# Proteome of Bacillus subtilis NCIB3610 colonies after 24 h on plates (rows 1–398 of 1195)

Bacillus subtilis NCIB3610 is the undomesticated wild strain that forms robust biofilms and colonies. Here cells were grown on agar plates for 24 hours, harvested whole, digested with trypsin and analysed by LC-MS/MS. The samples were part of a survey of protein methylation across many bacteria. On plates, colonies are a mix of growing, matrix-producing and sporulating cells.

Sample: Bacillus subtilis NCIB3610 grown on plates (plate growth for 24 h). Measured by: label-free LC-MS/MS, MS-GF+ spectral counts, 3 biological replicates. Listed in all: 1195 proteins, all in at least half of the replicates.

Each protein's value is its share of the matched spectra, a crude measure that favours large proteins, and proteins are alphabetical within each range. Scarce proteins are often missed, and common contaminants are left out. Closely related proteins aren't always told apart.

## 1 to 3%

| gene or accession | protein name |
| --- | --- |
| atpD | ATP synthase subunit beta |
| hag | Flagellin |
| oppA | Oligopeptide-binding protein OppA |
| tuf | Elongation factor Tu |
| WP_003245728.1 | aconitate hydratase |

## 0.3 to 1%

| gene or accession | description |
| --- | --- |
| acsA | Acetyl-coenzyme A synthetase |
| atpA | ATP synthase subunit alpha |
| azoR2 | FMN-dependent NADH:quinone oxidoreductase 2 |
| bpr | Bacillopeptidase F |
| cgeA | Spore crust protein CgeA |
| citZ | Citrate synthase 2 |
| clpC | Negative regulator of genetic competence ClpC/MecB |
| dnaK | Chaperone protein DnaK |
| eno | Enolase |
| etfA | Electron transfer flavoprotein subunit alpha |
| fadE | Probable acyl-CoA dehydrogenase |
| fadN | Probable 3-hydroxyacyl-CoA dehydrogenase |
| fbaA | Probable fructose-bisphosphate aldolase |
| fusA | Elongation factor G |
| gapA | Glyceraldehyde-3-phosphate dehydrogenase 1 |
| glnA | Glutamine synthetase |
| glvA | Maltose-6'-phosphate glucosidase |
| groEL | Chaperonin GroEL |
| icd | Isocitrate dehydrogenase [NADP] |
| isp | Major intracellular serine protease |
| katA | Vegetative catalase |
| liaH | Protein LiaH |
| malL | Oligo-1,6-glucosidase 1 |
| mdh | Malate dehydrogenase |
| mdxE | Maltodextrin-binding protein MdxE |
| nupN | ABC transporter guanosine-binding protein NupN |
| pdhA | Pyruvate dehydrogenase E1 component subunit alpha |
| pdhB | Pyruvate dehydrogenase E1 component subunit beta |
| pepF | Oligopeptidase PepF |
| pgk | Phosphoglycerate kinase |
| pnp | Polyribonucleotide nucleotidyltransferase |
| prkA | ATP-dependent protease PrkA |
| pyc | Pyruvate carboxylase |
| pyk | Pyruvate kinase |
| rplB | Large ribosomal subunit protein uL2 |
| rpoA | DNA-directed RNA polymerase subunit alpha |
| rpoB | DNA-directed RNA polymerase subunit beta |
| rpoC | DNA-directed RNA polymerase subunit beta' |
| rpsC | Small ribosomal subunit protein uS3 |
| sodA | Superoxide dismutase [Mn] |
| spoIVA | Stage IV sporulation protein A |
| spoVID | Stage VI sporulation protein D |
| tig | Trigger factor |
| tkt | Transketolase |
| tsf | Elongation factor Ts |
| vpr | Minor extracellular protease Vpr |
| wprA | Cell wall-associated protease |
| WP_003156436.1 | 50S ribosomal protein L7/L12 |
| WP_003230556.1 | 30S ribosomal protein S1 homolog |
| WP_003232309.1 | dihydrolipoyl dehydrogenase |
| WP_003232612.1 | oligopeptide ABC transporter substrate-binding protein |
| WP_003234655.1 | 1-pyrroline-5-carboxylate dehydrogenase |
| WP_003245082.1 | oligopeptide-binding protein AppA |
| WP_009968973.1 | betaine-aldehyde dehydrogenase |
| WP_010886619.1 | alpha-glycosidase |
| yfnG | Putative sugar dehydratase/epimerase YfnG |
| yngJ | Probable acyl-CoA dehydrogenase YngJ |

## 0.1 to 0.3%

| id | name |
| --- | --- |
| abfA | Intracellular exo-alpha-(1->5)-L-arabinofuranosidase 1 |
| ABN11610.1 | menaquinol:cytochrome c oxidoreductase |
| ABS31531.1 | small acid-soluble spore protein gamma-type |
| accC1 | Biotin carboxylase 1 |
| ackA | Acetate kinase |
| acoA | Acetoin:2,6-dichlorophenolindophenol oxidoreductase subunit alpha |
| acoB | Acetoin:2,6-dichlorophenolindophenol oxidoreductase subunit beta |
| adk | Adenylate kinase |
| ahpC | Alkyl hydroperoxide reductase C |
| alaS | Alanine--tRNA ligase |
| ald | Alanine dehydrogenase |
| ampS | Aminopeptidase AmpS |
| aprX | Serine protease AprX |
| apt | Adenine phosphoribosyltransferase |
| argS | Arginine--tRNA ligase |
| artP | Arginine-binding extracellular protein ArtP |
| asd | Aspartate-semialdehyde dehydrogenase |
| aspS | Aspartate--tRNA(Asp/Asn) ligase |
| atpF | ATP synthase subunit b |
| atpG | ATP synthase gamma chain |
| bdhA | (R,R)-butanediol dehydrogenase |
| bfmBAA | 2-oxoisovalerate dehydrogenase subunit alpha |
| bfmBAB | 2-oxoisovalerate dehydrogenase subunit beta |
| bfmBB | Lipoamide acyltransferase component of branched-chain alpha-keto acid dehydrogenase complex |
| bglH | Aryl-phospho-beta-D-glucosidase BglH |
| chdC | Coproheme decarboxylase |
| clpP | ATP-dependent Clp protease proteolytic subunit |
| clpX | ATP-dependent Clp protease ATP-binding subunit ClpX |
| clpY | ATP-dependent protease ATPase subunit ClpY |
| codY | Global transcriptional regulator CodY |
| cotA | Laccase |
| cotB | Spore coat protein B |
| cotE | Spore coat protein E |
| cpfC | Coproporphyrin III ferrochelatase |
| cspB | Cold shock protein CspB |
| cspD | Cold shock protein CspD |
| cysJ | Sulfite reductase [NADPH] flavoprotein alpha-component |
| cysK | Cysteine synthase |
| cysS | Cysteine--tRNA ligase |
| dapA | 4-hydroxy-tetrahydrodipicolinate synthase |
| dapG | Aspartokinase 1 |
| dat | D-alanine aminotransferase |
| dppA | D-aminopeptidase |
| dps | General stress protein 20U |
| etfB | Electron transfer flavoprotein subunit beta |
| fabF | 3-oxoacyl-[acyl-carrier-protein] synthase 2 |
| fadA | 3-ketoacyl-CoA thiolase |
| fadB | Probable enoyl-CoA hydratase |
| floA | Flotillin-like protein FloA |
| floT | Flotillin-like protein FloT |
| frr | Ribosome-recycling factor |
| ftsH | ATP-dependent zinc metalloprotease FtsH |
| fumC | Fumarate hydratase class II |
| gatA | Glutamyl-tRNA(Gln) amidotransferase subunit A |
| gdh | Glucose 1-dehydrogenase |
| gerE | Spore germination protein GerE |
| gerR | Sporulation-specific transcriptional regulator GerR |
| glmM | Phosphoglucosamine mutase |
| glmS | Glutamine--fructose-6-phosphate aminotransferase [isomerizing] |
| glnH | ABC transporter glutamine-binding protein GlnH |
| glpK | Glycerol kinase |
| gltX | Glutamate--tRNA ligase |
| glyA | Serine hydroxymethyltransferase |
| glyS | Glycine--tRNA ligase beta subunit |
| gndA | 6-phosphogluconate dehydrogenase, NADP(+)-dependent, decarboxylating |
| gpmI | 2,3-bisphosphoglycerate-independent phosphoglycerate mutase |
| greA | Transcription elongation factor GreA |
| guaB | Inosine-5'-monophosphate dehydrogenase |
| hbs | DNA-binding protein HU 1 |
| hemB | Delta-aminolevulinic acid dehydratase |
| ileS | Isoleucine--tRNA ligase |
| ilvC | Ketol-acid reductoisomerase (NADP(+)) |
| iolS | Aldo-keto reductase IolS |
| katX | Catalase X |
| kduI | 4-deoxy-L-threo-5-hexosulose-uronate ketol-isomerase |
| leuS | Leucine--tRNA ligase |
| licH | Probable 6-phospho-beta-glucosidase |
| luxS | S-ribosylhomocysteine lyase |
| lysS | Lysine--tRNA ligase |
| malS | NAD-dependent malic enzyme 3 |
| mccB | Cystathionine gamma-lyase |
| mdxK | Maltose phosphorylase |
| melA | Alpha-galactosidase |
| metG | Methionine--tRNA ligase |
| metK | S-adenosylmethionine synthase |
| mmgA | Acetyl-CoA acetyltransferase |
| mmgF | 2-methylisocitrate lyase |
| nadE | NH(3)-dependent NAD(+) synthetase |
| namA | NADPH dehydrogenase |
| odhB | Dihydrolipoyllysine-residue succinyltransferase component of 2-oxoglutarate dehydrogenase complex |
| oppF | Oligopeptide transport ATP-binding protein OppF |
| pckA | Phosphoenolpyruvate carboxykinase (ATP) |
| pdhC | Dihydrolipoyllysine-residue acetyltransferase component of pyruvate dehydrogenase complex |
| pepA | Probable cytosol aminopeptidase |
| pepT | Peptidase T |
| pgl | 6-phosphogluconolactonase |
| ppaC | Manganese-dependent inorganic pyrophosphatase |
| ppiB | Peptidyl-prolyl cis-trans isomerase B |
| proS | Proline--tRNA ligase |
| prsA | Foldase protein PrsA |
| pta | Phosphate acetyltransferase |
| ptsH | Phosphocarrier protein HPr |
| punA | Purine nucleoside phosphorylase 1 |
| rfbB | dTDP-glucose 4,6-dehydratase |
| rnjA | Ribonuclease J1 |
| rnr | Ribonuclease R |
| rocD | Ornithine aminotransferase |
| rocF | Arginase |
| rplC | Large ribosomal subunit protein uL3 |
| rplD | Large ribosomal subunit protein uL4 |
| rplE | Large ribosomal subunit protein uL5 |
| rplF | Large ribosomal subunit protein uL6 |
| rplJ | Large ribosomal subunit protein uL10 |
| rplQ | Large ribosomal subunit protein bL17 |
| rplR | Large ribosomal subunit protein uL18 |
| rplS | Large ribosomal subunit protein bL19 |
| rpsB | Small ribosomal subunit protein uS2 |
| rpsD | Small ribosomal subunit protein uS4 |
| rpsE | Small ribosomal subunit protein uS5 |
| rpsF | Small ribosomal subunit protein bS6 |
| rpsG | Small ribosomal subunit protein uS7 |
| rpsH | Small ribosomal subunit protein uS8 |
| rpsM | Small ribosomal subunit protein uS13 |
| safA | SpoIVD-associated factor A |
| secA | Protein translocase subunit SecA |
| serS | Serine--tRNA ligase |
| spoVIF | Sporulation-specific transcription factor SpoVIF |
| spsE | Spore coat polysaccharide biosynthesis protein SpsE |
| sspI | Small, acid-soluble spore protein I |
| sucC | Succinate--CoA ligase [ADP-forming] subunit beta |
| sucD | Succinate--CoA ligase [ADP-forming] subunit alpha |
| sufB | Iron-sulfur cluster assembly protein SufB |
| sufC | Vegetative protein 296 |
| sufD | Iron-sulfur cluster assembly protein SufD |
| sufS | Cysteine desulfurase SufS |
| tasA | Major biofilm matrix component |
| thrC | Threonine synthase |
| tpiA | Triosephosphate isomerase |
| tpx | Thiol peroxidase |
| trxA | Thioredoxin |
| valS | Valine--tRNA ligase |
| WP_003155970.1 | co-chaperone GroES |
| WP_003156430.1 | 50S ribosomal protein L11 |
| WP_003156464.1 | 30S ribosomal protein S10 |
| WP_003218638.1 | phosphoenolpyruvate--protein phosphotransferase |
| WP_003218680.1 | 2,3,4,5-tetrahydropyridine-2,6-dicarboxylate N-acetyltransferase |
| WP_003219444.1 | aspartyl/glutamyl-tRNA amidotransferase subunit B |
| WP_003225522.1 | nucleoside-diphosphate kinase |
| WP_003227626.1 | fructose-6-phosphate aldolase |
| WP_003228286.1 | beta-galactosidase |
| WP_003229026.1 | spore coat protein |
| WP_003229300.1 | Tyrosine--tRNA ligase 1 |
| WP_003229415.1 | NAD-dependent malic enzyme |
| WP_003230224.1 | peptidase M24 |
| WP_003230309.1 | leucine dehydrogenase |
| WP_003230444.1 | phosphopentomutase |
| WP_003230842.1 | acetylornithine deacetylase |
| WP_003231906.1 | translation initiation factor IF-2 |
| WP_003232248.1 | cytochrome c oxidase subunit 2 |
| WP_003232952.1 | peptide ABC transporter ATP-binding protein |
| WP_003233080.1 | asparagine synthetase B |
| WP_003242663.1 | swarming motility protein SwrC |
| WP_003243245.1 | quinol oxidase subunit 2 |
| WP_003243374.1 | glyoxal reductase |
| WP_003243454.1 | 1-pyrroline-5-carboxylate dehydrogenase |
| WP_003243580.1 | formaldehyde dehydrogenase, glutathione-independent |
| WP_003244452.1 | 2',3'-cyclic-nucleotide 2'-phosphodiesterase |
| WP_003244518.1 | bifunctional glyoxylate/hydroxypyruvate reductase B |
| WP_003244741.1 | aspartate aminotransferase family protein |
| WP_003244869.1 | carboxylase |
| WP_003245228.1 | hypothetical protein |
| WP_003245374.1 | spore coat protein |
| WP_003246594.1 | sporulation protein |
| WP_003246721.1 | D-alanine--D-alanine ligase A |
| WP_004399080.1 | hypothetical protein |
| WP_004399126.1 | dipeptidase PepV |
| WP_004399420.1 | L-lysine 2,3-aminomutase |
| WP_009966323.1 | 50S ribosomal protein L1 |
| WP_009967270.1 | zinc protease |
| WP_009967689.1 | 2-methylcitrate dehydratase |
| WP_009968006.1 | peptide ABC transporter substrate-binding protein |
| WP_009968348.1 | spore coat protein |
| WP_009968789.1 | amidohydrolase |
| WP_009968830.1 | GMP synthetase |
| WP_009969013.1 | 3-hydroxybutyryl-CoA dehydrogenase |
| WP_009969050.1 | succinate dehydrogenase flavoprotein subunit |
| yabR | Uncharacterized protein YabR |
| ycdA | Uncharacterized lipoprotein YcdA |
| yfiY | Probable siderophore-binding lipoprotein YfiY |
| yfmJ | Putative NADP-dependent oxidoreductase YfmJ |
| yfnD | Uncharacterized protein YfnD |
| yhaH | Uncharacterized membrane protein YhaH |
| yhcN | Probable spore germination lipoprotein YhcN |
| yhcQ | Spore coat protein F-like protein YhcQ |
| yheA | UPF0342 protein YheA |
| yhfE | Putative aminopeptidase YhfE |
| yjoA | Uncharacterized protein YjoA |
| ykfB | L-Ala-D/L-Glu epimerase |
| ykpA | Uncharacterized ABC transporter ATP-binding protein YkpA |
| ylaJ | Probable spore germination lipoprotein YlaJ |
| yloV | Protein YloV |
| ymfJ | Uncharacterized protein YmfJ |
| ymxG | Uncharacterized zinc protease YmxG |
| yobO | Putative phage-related protein YobO |
| yodT | Uncharacterized aminotransferase YodT |
| ypwA | Carboxypeptidase 1 |
| ypzA | Uncharacterized protein YpzA |
| yqjE | Uncharacterized protein YqjE |
| yqkF | Uncharacterized oxidoreductase YqkF |
| ysdC | Putative aminopeptidase YsdC |
| ytfJ | Uncharacterized spore protein YtfJ |
| ytkL | UPF0173 metal-dependent hydrolase YtkL |
| ytxH | Uncharacterized protein YtxH |
| yuaE | Uncharacterized protein YuaE |
| yugJ | Probable NADH-dependent butanol dehydrogenase 1 |
| yugT | Probable oligo-1,6-glucosidase 3 |
| yukE | Protein YukE |
| yumB | NADH dehydrogenase-like protein YumB |
| yumC | Ferredoxin--NADP reductase 2 |
| yvlB | Uncharacterized protein YvlB |
| ywrO | General stress protein 14 |
| yxbC | Uncharacterized protein YxbC |
| yxeE | Protein YxeE |
| zwf | Glucose-6-phosphate 1-dehydrogenase |

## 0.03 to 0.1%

| gene or accession | protein name |
| --- | --- |
| accB | Biotin carboxyl carrier protein of acetyl-CoA carboxylase |
| accC2 | Biotin carboxylase 2 |
| acoC | Dihydrolipoyllysine-residue acetyltransferase component of acetoin cleaving system |
| ahpF | NADH dehydrogenase |
| araB | Ribulokinase |
| aroA | 3-phosphoshikimate 1-carboxyvinyltransferase |
| asnS | Asparagine--tRNA ligase |
| aspB | Aspartate aminotransferase |
| atpC | ATP synthase epsilon chain |
| bdbD | Disulfide bond formation protein D |
| bioK | L-Lysine--8-amino-7-oxononanoate transaminase |
| bslA | Biofilm-surface layer protein A |
| cmk | Cytidylate kinase |
| comER | ComE operon protein 4 |
| cotS | Spore coat protein S |
| cshA | DEAD-box ATP-dependent RNA helicase CshA |
| cypA | Cytochrome P450 |
| cysI | Sulfite reductase [NADPH] hemoprotein beta-component |
| dacF | D-alanyl-D-alanine carboxypeptidase DacF |
| deoD | Purine nucleoside phosphorylase DeoD-type |
| divIVA | Septum site-determining protein DivIVA |
| dpaA | Dipicolinate synthase subunit A |
| dpaB | Dipicolinate synthase subunit B |
| efp | Elongation factor P |
| flgG | Flagellar basal-body rod protein FlgG |
| gabD | Succinate-semialdehyde dehydrogenase [NADP(+)] |
| galE | UDP-glucose 4-epimerase |
| galT | Galactose-1-phosphate uridylyltransferase |
| gerM | Spore germination protein GerM |
| gerQ | Spore coat protein GerQ |
| glpD | Aerobic glycerol-3-phosphate dehydrogenase |
| htpG | Chaperone protein HtpG |
| hutU | Urocanate hydratase |
| ilvD | Dihydroxy-acid dehydratase |
| iolH | Protein IolH |
| iolW | scyllo-inositol 2-dehydrogenase (NADP(+)) IolW |
| kbl | 8-amino-7-oxononanoate synthase 1 |
| lcfA | Long-chain-fatty-acid--CoA ligase |
| lcfB | Long-chain-fatty-acid--CoA ligase |
| menB | 1,4-dihydroxy-2-naphthoyl-CoA synthase |
| metE | 5-methyltetrahydropteroyltriglutamate--homocysteine methyltransferase |
| mleA | NAD-dependent malic enzyme 1 |
| mmgD | Citrate/2-methylcitrate synthase |
| mntA | Manganese-binding lipoprotein MntA |
| msmX | Oligosaccharides import ATP-binding protein MsmX |
| murF | UDP-N-acetylmuramoyl-tripeptide--D-alanyl-D-alanine ligase |
| opuAA | Glycine betaine transport ATP-binding protein OpuAA |
| pdxS | Pyridoxal 5'-phosphate synthase subunit PdxS |
| pheT | Phenylalanine--tRNA ligase beta subunit |
| pnbA | Para-nitrobenzyl esterase |
| ponA | Penicillin-binding protein 1A/1B |
| prfA | Peptide chain release factor 1 |
| prs | Ribose-phosphate pyrophosphokinase |
| ptsG | PTS system glucose-specific EIICBA component |
| pyrG | CTP synthase |
| rny | Ribonuclease Y |
| rpsO | Small ribosomal subunit protein uS15 |
| scoA | Probable succinyl-CoA:3-ketoacid coenzyme A transferase subunit A |
| serA | D-3-phosphoglycerate dehydrogenase |
| sleL | Cortical fragment-lytic enzyme |
| spo0M | Sporulation-control protein spo0M |
| spoIIIAH | Stage III sporulation protein AH |
| spoIIQ | Stage II sporulation protein Q |
| spoVR | Stage V sporulation protein R |
| spoVT | Stage V sporulation protein T |
| spsC | Spore coat polysaccharide biosynthesis protein SpsC |
| spsD | Spore coat polysaccharide biosynthesis protein SpsD |
| spsL | Spore coat polysaccharide biosynthesis protein SpsL |
| sspA/sspB | Small, acid-soluble spore protein A |
| sspJ | Small, acid-soluble spore protein J |
| thrS | Threonine--tRNA ligase 1 |
| tlp | Small, acid-soluble spore protein Tlp |
| trxB | Thioredoxin reductase |
| upp | Uracil phosphoribosyltransferase |
| wapA | tRNA nuclease WapA |
| WP_003151167.1 | ATP synthase subunit C |
| WP_003156475.1 | 50S ribosomal protein L22 |
| WP_003156497.1 | 50S ribosomal protein L30 |
| WP_003228210.1 | beta-phosphoglucomutase |
| WP_003229331.1 | acyl--CoA ligase |
| WP_003243419.1 | alpha/beta hydrolase |
| WP_003243566.1 | hypoxanthine phosphoribosyltransferase |
| WP_003245474.1 | peptide deformylase |
| WP_003245577.1 | gamma-D-glutamyl-L-lysine endopeptidase |
| WP_003246161.1 |  |
| WP_004398987.1 | hypothetical protein |
| WP_009966676.1 | UDP-glucosyltransferase |
| WP_009968862.1 | phosphoglucomutase |
| WP_009968876.1 | amidohydrolase |
| WP_009968999.1 | glutamate dehydrogenase |
| WP_009969162.1 | 2-deoxyribose-5-phosphate aldolase |
| yabP | Spore protein YabP |
| yccK | Uncharacterized oxidoreductase YccK |
| ychF | Ribosome-binding ATPase YchF |
| yfhC | Putative NAD(P)H nitroreductase YfhC |
| yfnE | Uncharacterized glycosyltransferase YfnE |
| yfnF | Uncharacterized protein YfnF |
| yhaR | Putative enoyl-CoA hydratase/isomerase YhaR |
| yhbH | Stress response UPF0229 protein YhbH |
| yhfK | Uncharacterized sugar epimerase YhfK |
| yhfW | Putative Rieske 2Fe-2S iron-sulfur protein YhfW |
| yisT | Uncharacterized protein YisT |
| yjcG | Putative phosphoesterase YjcG |
| yjlD | NADH dehydrogenase-like protein YjlD |
| yneT | Uncharacterized protein YneT |
| yngI | Putative acyl-CoA synthetase YngI |
| yqfT | Uncharacterized protein YqfT |
| yraA | Putative cysteine protease YraA |
| ytoP | Putative aminopeptidase YtoP |
| yutG | Uncharacterized protein YutG |
| yuxG | Uncharacterized oxidoreductase YuxG |
| yuxL | Uncharacterized peptidase YuxL |

Besides translation factors, chaperones and central metabolism, the top ranks include flagellin and several secreted or cell-wall proteases (Vpr, bacillopeptidase F, WprA). Sporulation proteins SpoIVA and the spore crust protein CgeA rank highly, showing that part of the colony had entered sporulation. Enzymes for taking up and breaking down oligopeptides and maltodextrins are also prominent.